# Rattus norvegicus Sirpa Tyrosine-protein phosphatase non-receptor type substrate 1

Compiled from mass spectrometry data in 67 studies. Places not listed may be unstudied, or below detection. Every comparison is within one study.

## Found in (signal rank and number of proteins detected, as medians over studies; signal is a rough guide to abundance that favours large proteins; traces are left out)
  NR8383 cells — #210 of 3700 (2 studies, 170 to 240)
  medial amygdala — #260 of 4500 (1 study)
  neocortex — #270 of 3300 (1 study)
  NR8383 macrophages — #200 of 1300 (1 study)
  nucleus accumbens — #450 of 5900 (2 studies, 350 to 540)
  frontal cortex — #480 of 5800 (2 studies, 140 to 810)
  hippocampus — #430 of 4000 (11 studies, middle half 350 to 590)
  lateral septum — #450 of 3800 (1 study)
  medial prefrontal cortex — #500 of 4500 (1 study)
  brain — #430 of 3200 (9 studies, middle half 250 to 580)
  cerebral cortex — #480 of 3900 (1 study)
  bronchoalveolar lavage fluid — #400 of 1100 (1 study)
  spinal cord — #1100 of 5500 (4 studies, 500 to 2000)
  visual cortex — #760 of 1900 (1 study)
  urine — #770 of 1900 (1 study)
  spleen — #920 of 2600 (1 study)
  retina — #480 of 690 (1 study)
  trigeminal ganglion — #1400 of 4800 (1 study)
  cortical neurons — #1200 of 3300 (2 studies, 1100 to 1300)
  cerebellum molecular layer — #1600 of 5100 (1 study)
  cultured neuronal cells — #1900 of 6300 (1 study)
  cochlea — #1100 of 2000 (1 study)
  glomerulus — #2000 of 6200 (1 study)
  neurointermediate lobe of pituitary — #2200 of 7400 (2 studies, 2100 to 2300)
  oligodendrocyte precursor cells — #1700 of 3400 (1 study)
  kidney — #2900 of 7600 (2 studies, 2900 to 3000)
  astrocytes — #2000 of 3700 (1 study)
  atrial cardiomyocytes — #2400 of 4400 (1 study)
  cardiomyocytes — #2600 of 4700 (2 studies, 2200 to 2900)
  cerebellar white matter — #2600 of 4900 (1 study)
  Sertoli cells — #2600 of 4400 (1 study)
  INS-1 cells — #2800 of 5000 (1 study)
  lung — #2900 of 5100 (3 studies, 1600 to 4100)
  kidney tubules — #3500 of 5900 (1 study)
  bone marrow mesenchymal stromal cells — #4000 of 7300 (1 study)
  heart — #4000 of 6500 (2 studies, 3600 to 4300)
  INS-1E cells — #6000 of 10000 (1 study)

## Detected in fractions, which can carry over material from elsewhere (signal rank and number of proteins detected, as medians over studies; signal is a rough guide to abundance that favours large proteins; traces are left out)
  cortical neurons, cell surface — #15 of 830 (1 study)
  brain, synaptic vesicles — #200 of 2300 (2 studies, 180 to 220)
  prefrontal cortex, synaptosomes — #180 of 1800 (1 study)
  striatum, membranes — #220 of 2400 (1 study)
  frontal cortex, synaptosomes — #500 of 6700 (1 study)
  hippocampus, synaptoneurosomes — #440 of 3800 (1 study)
  cultured neuronal cells, culture medium — #700 of 2900 (1 study)

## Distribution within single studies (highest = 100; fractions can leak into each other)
  brain 100, spleen 12, lung 5, heart 4, down to kidney 2

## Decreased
  angiotumoroid (tumor cells plus microvascular fragments) vs microvascular fragment spheroid, in angiotumoroids of primary rat breast tumor cells co-cultured with adipose-derived microvascular fragments in low-attachment culture vs spheroids of rat adipose-derived microvascular fragments grown in low-attachment culture: quantified only in MVF spheroid (n=4)
  1 day of differentiation vs undifferentiated myoblasts, in membrane-enriched fraction of rat L6 myoblast cell line differentiated into myotubes: 1.4x (n=3)
  3 days of differentiation vs undifferentiated myoblasts, in membrane-enriched fraction of rat L6 myoblast cell line differentiated into myotubes: 1.5x (n=3)
  pork protein diet vs casein diet, in liver of male Sprague-Dawley rats: 1.5x (n=10)

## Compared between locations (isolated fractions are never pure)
  brain vs liver, in Rattus norvegicus: quantified only in brain (n=3)
  tubules vs glomeruli, after ex vivo perifusion, in Rattus norvegicus: 3.4x lower (n=3)